# C4B63_32g268 Putative lysophospholipase in Trypanosoma cruzi

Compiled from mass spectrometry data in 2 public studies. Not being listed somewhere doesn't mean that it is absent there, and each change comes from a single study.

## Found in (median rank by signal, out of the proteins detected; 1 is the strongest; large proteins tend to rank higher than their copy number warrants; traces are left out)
- cultured cells; rank 400 of 3200 (1 study)
- trypomastigotes; rank 640 of 2300 (1 study)
- cultured cells (Trypanosoma cruzi with Rattus norvegicus); rank 810 of 3100 (1 study)

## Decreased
- metacyclic trypomastigotes vs epimastigotes [Trypanosoma cruzi Sylvio X10 metacyclic trypomastigotes purified from culture vs Trypanosoma cruzi Sylvio X10 epimastigotes from axenic culture]: 1.5-fold (n=4)
- amastigotes vs epimastigotes [Trypanosoma cruzi Sylvio X10 amastigotes purified from infected H9-C2 cardiomyocyte cultures vs Trypanosoma cruzi Sylvio X10 epimastigotes from axenic culture]: 2-fold (n=4)
- cell-derived trypomastigotes vs epimastigotes [Trypanosoma cruzi Sylvio X10 cell culture-derived trypomastigotes from infected H9-C2 cardiomyocyte cultures vs Trypanosoma cruzi Sylvio X10 epimastigotes from axenic culture]: 1.7-fold (n=4)